## tbb-4, Tubulin beta-4 chain in Caenorhabditis elegans

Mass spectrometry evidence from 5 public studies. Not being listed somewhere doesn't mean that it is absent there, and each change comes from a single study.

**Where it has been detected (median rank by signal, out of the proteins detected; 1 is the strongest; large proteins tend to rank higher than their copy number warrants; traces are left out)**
- whole body (Caenorhabditis elegans with Salmonella enterica) [rank 41 of 320 (1 study)]
- whole body [rank 580 of 5100 (4 studies, 33 to 4100)]
- dauer larva [rank 1900 of 3100 (1 study)]